A0A0D9RAQ7 – MICOS complex subunit in Chlorocebus sabaeus

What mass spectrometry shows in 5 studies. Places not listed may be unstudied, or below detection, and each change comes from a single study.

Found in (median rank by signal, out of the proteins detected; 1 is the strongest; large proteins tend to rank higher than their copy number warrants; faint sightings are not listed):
- COS-7 cells [no. 550 of 7900 (1 study)]
- Vero E6 cells (Chlorocebus sabaeus with Severe acute respiratory syndrome coronavirus 2) [no. 670 of 4300 (4 studies, 260 to 2700)]
- Vero E6 cells [no. 1500 of 5100 (2 studies, 240 to 2800)]